# kola-2 – EGF-like domain-containing protein in Caenorhabditis elegans [Q21850]

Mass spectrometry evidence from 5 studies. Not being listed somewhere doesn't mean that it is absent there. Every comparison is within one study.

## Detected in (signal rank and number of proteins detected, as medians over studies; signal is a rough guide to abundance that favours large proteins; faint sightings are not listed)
whole animal — no. 2000 of 4700 (2 studies, 1900 to 2100)
whole organism — no. 2600 of 4400 (2 studies, 1800 to 3500)

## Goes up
whole day-5 adult Caenorhabditis elegans (smg-1 background strain PD8120) grown at 25°C | D76N β2-microglobulin expression vs control strain | 2.8× (n=3)